Title: Thymidylate synthase (Q53FB7) in Homo sapiens

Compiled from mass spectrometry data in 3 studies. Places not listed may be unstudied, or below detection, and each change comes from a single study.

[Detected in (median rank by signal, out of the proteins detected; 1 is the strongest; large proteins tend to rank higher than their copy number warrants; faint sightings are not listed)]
• T24 cells — #1200 of 5700 (1 study)
• AML cells — #3400 of 5700 (1 study)
• THP-1 cells — #3200 of 4800 (1 study)